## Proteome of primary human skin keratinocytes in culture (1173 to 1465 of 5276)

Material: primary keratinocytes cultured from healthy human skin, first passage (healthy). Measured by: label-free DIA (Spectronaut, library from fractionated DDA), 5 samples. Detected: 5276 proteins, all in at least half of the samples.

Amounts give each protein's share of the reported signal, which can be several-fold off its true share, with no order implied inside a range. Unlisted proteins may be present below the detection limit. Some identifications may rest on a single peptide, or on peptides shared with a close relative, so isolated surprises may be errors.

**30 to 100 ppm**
symbol	protein
A2ML1	Alpha-2-macroglobulin-like protein 1
AAAS	Aladin
ABI1	Abl interactor 1
ACAT2	Acetyl-CoA acetyltransferase, cytosolic
ACTR1B	Beta-centractin
ADIRF	Adipogenesis regulatory factor
AFG3L2	Mitochondrial inner membrane m-AAA protease component AFG3L2
AHSA1	Activator of 90 kDa heat shock protein ATPase homolog 1
ALDH18A1	Delta-1-pyrroline-5-carboxylate synthase
ALG5	Dolichyl-phosphate beta-glucosyltransferase
ANP32E	Acidic leucine-rich nuclear phosphoprotein 32 family member E
AP1B1	AP-1 complex subunit beta-1
AP1S1	AP-1 complex subunit sigma-1A
AP2A1	AP-2 complex subunit alpha-1
AP3B1	AP-3 complex subunit beta-1
APMAP	Adipocyte plasma membrane-associated protein
ARL8B	ADP-ribosylation factor-like protein 8B
ARPC1A	Actin-related protein 2/3 complex subunit 1A
ARPC5	Actin-related protein 2/3 complex subunit 5
ARPP19	cAMP-regulated phosphoprotein 19
ASAH1	Acid ceramidase
ATOX1	Copper transport protein ATOX1
ATP1B1	Sodium/potassium-transporting ATPase subunit beta-1
ATP2B4	Plasma membrane calcium-transporting ATPase 4
ATP5MK	ATP synthase F(0) complex subunit k, mitochondrial
ATP6V1B1	V-type proton ATPase subunit B, kidney isoform
BAG3	BAG family molecular chaperone regulator 3
BLVRA	Biliverdin reductase A
BTF3	Transcription factor BTF3
C11orf98	Uncharacterized protein C11orf98
CALU	Calumenin
CAPG	Macrophage-capping protein
CAVIN3	Caveolae-associated protein 3
CD47	Leukocyte surface antigen CD47
CDA	Cytidine deaminase
CDCP1	CUB domain-containing protein 1
CDH3	Cadherin-3
CDV3	Protein CDV3 homolog
CERS2	Ceramide synthase 2
CHMP4B	Charged multivesicular body protein 4b
CHMP5	Charged multivesicular body protein 5
CISD2	CDGSH iron-sulfur domain-containing protein 2
CLNS1A	Methylosome subunit pICln
CLPP	ATP-dependent Clp protease proteolytic subunit, mitochondrial
CMC2	COX assembly mitochondrial protein 2 homolog
CMTM6	CKLF-like MARVEL transmembrane domain-containing protein 6
CMTM7	CKLF-like MARVEL transmembrane domain-containing protein 7
CNTNAP5	Contactin-associated protein-like 5
COPS6	COP9 signalosome complex subunit 6
COPS8	COP9 signalosome complex subunit 8
CORO1B	Coronin-1B
CORO1C	Coronin-1C
CPOX	Oxygen-dependent coproporphyrinogen-III oxidase, mitochondrial
CRIP2	Cysteine-rich protein 2
CRNN	Cornulin
CRYBG1	Beta/gamma crystallin domain-containing protein 1
CSNK1D	Casein kinase I isoform delta
CSNK2A1	Casein kinase II subunit alpha
CSRP1	Cysteine and glycine-rich protein 1
CTBP1	C-terminal-binding protein 1
CTPS1	CTP synthase 1
CYP51A1	Lanosterol 14-alpha demethylase
DAZAP1	DAZ-associated protein 1
DDRGK1	DDRGK domain-containing protein 1
DDX27	Probable ATP-dependent RNA helicase DDX27
DDX42	ATP-dependent RNA helicase DDX42
DIS3	Exosome complex exonuclease RRP44
DNAJA3	DnaJ homolog subfamily A member 3, mitochondrial
DNAJC3	DnaJ homolog subfamily C member 3
DNM1L	Dynamin-1-like protein
DYNC1I2	Cytoplasmic dynein 1 intermediate chain 2
EFEMP1	EGF-containing fibulin-like extracellular matrix protein 1
EIF1	Eukaryotic translation initiation factor 1
EIF3B	Eukaryotic translation initiation factor 3 subunit B
EIF3H	Eukaryotic translation initiation factor 3 subunit H
EIF3L	Eukaryotic translation initiation factor 3 subunit L
EIF5	Eukaryotic translation initiation factor 5
EIF5B	Eukaryotic translation initiation factor 5B
ELOB	Elongin-B
ELOC	Elongin-C
EMC4	ER membrane protein complex subunit 4
EMC6	ER membrane protein complex subunit 6
EPRS1	Bifunctional glutamate/proline--tRNA ligase
ESD	S-formylglutathione hydrolase
EXOSC4	Exosome complex component RRP41
F11R	Junctional adhesion molecule A
FABP5	Fatty acid-binding protein 5
FAM83B	Protein FAM83B
FARSA	Phenylalanine--tRNA ligase alpha subunit
FHL1	Four and a half LIM domains protein 1
FKBP2	Peptidyl-prolyl cis-trans isomerase FKBP2
FKBP5	Peptidyl-prolyl cis-trans isomerase FKBP5
FKBP9	Peptidyl-prolyl cis-trans isomerase FKBP9
FXR1	RNA-binding protein FXR1
G6PD	Glucose-6-phosphate 1-dehydrogenase
GAPDHS	Glyceraldehyde-3-phosphate dehydrogenase, testis-specific
GCSH	Glycine cleavage system H protein, mitochondrial
GFPT1	Glutamine--fructose-6-phosphate aminotransferase [isomerizing] 1
GLOD4	Glyoxalase domain-containing protein 4
GMFB	Glia maturation factor beta
GPX1	Glutathione peroxidase 1
GRHPR	Glyoxylate reductase/hydroxypyruvate reductase
GRSF1	G-rich sequence factor 1
GSK3B	Glycogen synthase kinase-3 beta
GSPT1	Eukaryotic peptide chain release factor GTP-binding subunit ERF3A
GSS	Glutathione synthetase
GTF2I	General transcription factor II-I
H1-1	Histone H1.1
H3BN98	40S ribosomal protein S15a
HACD3	Very-long-chain (3R)-3-hydroxyacyl-CoA dehydratase 3
HEATR1	HEAT repeat-containing protein 1
HINT1	Adenosine 5'-monophosphoramidase HINT1
HLA-A	HLA class I histocompatibility antigen, A alpha chain
HMGCS1	Hydroxymethylglutaryl-CoA synthase, cytoplasmic
HRAS	GTPase HRas
HSPA2	Heat shock-related 70 kDa protein 2
IARS2	Isoleucine--tRNA ligase, mitochondrial
IER3IP1	Immediate early response 3-interacting protein 1
IFT88	Intraflagellar transport protein 88 homolog
IMUP	Immortalization up-regulated protein
IRF6	Interferon regulatory factor 6
ITIH2	Inter-alpha-trypsin inhibitor heavy chain H2
KDSR	3-ketodihydrosphingosine reductase
KLC3	Kinesin light chain 3
KPNA1	Importin subunit alpha-5
KPNA3	Importin subunit alpha-4
KRT75	Keratin, type II cytoskeletal 75
LAMTOR1	Ragulator complex protein LAMTOR1
LMNB1	Lamin-B1
LNPEP	Leucyl-cystinyl aminopeptidase
LPCAT2	Lysophosphatidylcholine acyltransferase 2
LRRC47	Leucine-rich repeat-containing protein 47
LSM4	U6 snRNA-associated Sm-like protein LSm4
LSM7	U6 snRNA-associated Sm-like protein LSm7
MANF	Mesencephalic astrocyte-derived neurotrophic factor
MAOA	Amine oxidase [flavin-containing] A
MAOB	Amine oxidase [flavin-containing] B
MARCHF5	E3 ubiquitin-protein ligase MARCHF5
MARS1	Methionine--tRNA ligase, cytoplasmic
MBOAT7	Membrane-bound acylglycerophosphatidylinositol O-acyltransferase MBOAT7
MCM3	DNA replication licensing factor MCM3
MCM4	DNA replication licensing factor MCM4
MCM7	DNA replication licensing factor MCM7
MDH1	Malate dehydrogenase, cytoplasmic
ME1	NADP-dependent malic enzyme
MMP14	Matrix metalloproteinase-14
MMUT	Methylmalonyl-CoA mutase, mitochondrial
MPDU1	Mannose-P-dolichol utilization defect 1 protein
MRPL17	Large ribosomal subunit protein bL17m
MRPL34	Large ribosomal subunit protein bL34m
MRPL37	Large ribosomal subunit protein mL37
MRPL43	Large ribosomal subunit protein mL43
MRPL50	Large ribosomal subunit protein mL50
MRPL58	Large ribosomal subunit protein mL62
MRPS15	Small ribosomal subunit protein uS15m
MRPS23	Small ribosomal subunit protein mS23
MRPS31	Small ribosomal subunit protein mS31
MTA2	Metastasis-associated protein MTA2
MTAP	S-methyl-5'-thioadenosine phosphorylase
MTPN	Myotrophin
MVD	Diphosphomevalonate decarboxylase
MYCBP	c-Myc-binding protein
MYDGF	Myeloid-derived growth factor
MYO6	Unconventional myosin-VI
NAE1	NEDD8-activating enzyme E1 regulatory subunit
NAGA	Alpha-N-acetylgalactosaminidase
NAGK	N-acetyl-D-glucosamine kinase
NAP1L1	Nucleosome assembly protein 1-like 1
NDUFA12	NADH dehydrogenase [ubiquinone] 1 alpha subcomplex subunit 12
NDUFA13	NADH dehydrogenase [ubiquinone] 1 alpha subcomplex subunit 13
NDUFAB1	Acyl carrier protein, mitochondrial
NDUFB10	NADH dehydrogenase [ubiquinone] 1 beta subcomplex subunit 10
NDUFB9	NADH dehydrogenase [ubiquinone] 1 beta subcomplex subunit 9
NDUFS2	NADH dehydrogenase [ubiquinone] iron-sulfur protein 2, mitochondrial
NDUFV2	NADH dehydrogenase [ubiquinone] flavoprotein 2, mitochondrial
NDUFV3	NADH dehydrogenase [ubiquinone] flavoprotein 3, mitochondrial
NHERF1	Na(+)/H(+) exchange regulatory cofactor NHE-RF1
NIBAN2	Protein Niban 2
NIPSNAP1	Protein NipSnap homolog 1
NIPSNAP2	Protein NipSnap homolog 2
NIT2	Omega-amidase NIT2
NMT1	Glycylpeptide N-tetradecanoyltransferase 1
NPEPPS	Puromycin-sensitive aminopeptidase
NPTN	Neuroplastin
NTMT1	N-terminal Xaa-Pro-Lys N-methyltransferase 1
NUP214	Nuclear pore complex protein Nup214
OXSR1	Serine/threonine-protein kinase OSR1
PABPC4	Polyadenylate-binding protein 4
PACSIN3	Protein kinase C and casein kinase substrate in neurons protein 3
PCMT1	Protein-L-isoaspartate(D-aspartate) O-methyltransferase
PCYOX1	Prenylcysteine oxidase 1
PDLIM2	PDZ and LIM domain protein 2
PDLIM7	PDZ and LIM domain protein 7
PGLS	6-phosphogluconolactonase
PITRM1	Presequence protease, mitochondrial
PMEL	Melanocyte protein PMEL
PML	Protein PML
PMPCB	Mitochondrial-processing peptidase subunit beta
POLR1G	DNA-directed RNA polymerase I subunit RPA34
PPP1R13L	RelA-associated inhibitor
PRKAA1	5'-AMP-activated protein kinase catalytic subunit alpha-1
PSMA2	Proteasome subunit alpha type-2
PSMA6	Proteasome subunit alpha type-6
PSMC6	26S proteasome regulatory subunit 10B
PSMD14	26S proteasome non-ATPase regulatory subunit 14
PSMD4	26S proteasome non-ATPase regulatory subunit 4
PSMD6	26S proteasome non-ATPase regulatory subunit 6
PSMD8	26S proteasome non-ATPase regulatory subunit 8
PSMF1	Proteasome inhibitor PI31 subunit
PTPN11	Tyrosine-protein phosphatase non-receptor type 11
PTRH2	Peptidyl-tRNA hydrolase 2, mitochondrial
PUF60	Poly(U)-binding-splicing factor PUF60
PXN	Paxillin
QARS1	Glutamine--tRNA ligase
RAB10	Ras-related protein Rab-10
RAB14	Ras-related protein Rab-14
RAD54L2	Helicase ARIP4
RALA	Ras-related protein Ral-A
RANGAP1	Ran GTPase-activating protein 1
RAP1A	Ras-related protein Rap-1A
RAP2C	Ras-related protein Rap-2c
RFC2	Replication factor C subunit 2
RHOT2	Mitochondrial Rho GTPase 2
RNPEP	Aminopeptidase B
RPS27	Small ribosomal subunit protein eS27
SAR1B	Small COPII coat GTPase SAR1B
SCAMP3	Secretory carrier-associated membrane protein 3
SCARB1	Scavenger receptor class B member 1
SDC1	Syndecan-1
SEC23A	Protein transport protein Sec23A
SEC63	Translocation protein SEC63 homolog
SF3A1	Splicing factor 3A subunit 1
SF3B3	Splicing factor 3B subunit 3
SF3B6	Splicing factor 3B subunit 6
SH3BGRL	Adapter SH3BGRL
SLC16A1	Monocarboxylate transporter 1
SLC31A1	High affinity copper uptake protein 1
SLPI	Antileukoproteinase
SMU1	WD40 repeat-containing protein SMU1
SNRPF	Small nuclear ribonucleoprotein F
SPNS1	Protein spinster homolog 1
SPTBN1	Spectrin beta chain, non-erythrocytic 1
SREK1	Splicing regulatory glutamine/lysine-rich protein 1
SRP68	Signal recognition particle subunit SRP68
SRRT	Serrate RNA effector molecule homolog
SRSF10	Serine/arginine-rich splicing factor 10
STAT1	Signal transducer and activator of transcription 1-alpha/beta
STAU1	Double-stranded RNA-binding protein Staufen homolog 1
STK24	Serine/threonine-protein kinase 24
STOM	Stomatin
STRAP	Serine-threonine kinase receptor-associated protein
STX12	Syntaxin-12
SUCLG2	Succinate--CoA ligase [GDP-forming] subunit beta, mitochondrial
SYNM	Synemin
TACSTD2	Tumor-associated calcium signal transducer 2
TARDBP	TAR DNA-binding protein 43
TCERG1	Transcription elongation regulator 1
TECR	Very-long-chain enoyl-CoA reductase
TFAM	Transcription factor A, mitochondrial
TIMM8B	Mitochondrial import inner membrane translocase subunit Tim8 B
TIMM9	Mitochondrial import inner membrane translocase subunit Tim9
TM9SF4	Transmembrane 9 superfamily member 4
TMED5	Transmembrane emp24 domain-containing protein 5
TMEM165	Putative divalent cation/proton antiporter TMEM165
TMTC3	Protein O-mannosyl-transferase TMTC3
TNPO1	Transportin-1
TNS4	Tensin-4
TOR3A	Torsin-3A
TPT1	Translationally-controlled tumor protein
TRIM28	Transcription intermediary factor 1-beta
TRMT112	Multifunctional methyltransferase subunit TRM112-like protein
TXNL1	Thioredoxin-like protein 1
TYMP	Thymidine phosphorylase
U2SURP	U2 snRNP-associated SURP motif-containing protein
UBA6	Ubiquitin-like modifier-activating enzyme 6
UBAP2L	Ubiquitin associated protein 2 like
UBE2M	NEDD8-conjugating enzyme Ubc12
UBQLN1	Ubiquilin-1
UBXN4	UBX domain-containing protein 4
UCHL3	Ubiquitin carboxyl-terminal hydrolase isozyme L3
UCHL5	Ubiquitin carboxyl-terminal hydrolase isozyme L5
UFD1	Ubiquitin recognition factor in ER-associated degradation protein 1
UFL1	E3 UFM1-protein ligase 1
UGGT1	UDP-glucose:glycoprotein glucosyltransferase 1
USO1	General vesicular transport factor p115
USP10	Ubiquitin carboxyl-terminal hydrolase 10
USP39	Ubiquitin carboxyl-terminal hydrolase 39
VAMP3	Vesicle-associated membrane protein 3
VARS1	Valine--tRNA ligase
WARS1	Tryptophan--tRNA ligase, cytoplasmic
XRN2	5'-3' exoribonuclease 2
ZC3HAV1	Zinc finger CCCH-type antiviral protein 1
ZNF148	Zinc finger protein 148